SPOCK2 – Testican-2 in Sus scrofa

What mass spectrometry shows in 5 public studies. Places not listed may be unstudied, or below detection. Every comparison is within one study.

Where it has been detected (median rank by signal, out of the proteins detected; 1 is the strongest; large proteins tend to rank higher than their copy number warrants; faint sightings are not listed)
- cerebrospinal fluid [no. 360 of 740 (1 study)]
- glomerulus [no. 920 of 1400 (1 study)]
- caudate nucleus [no. 2800 of 5100 (1 study)]
- lung [no. 3000 of 4600 (1 study)]
- cerebral cortex [no. 3100 of 4600 (1 study)]
- anterior pituitary cells [no. 3800 of 6400 (1 study)]
- lung [no. 4100 of 6100 (1 study)]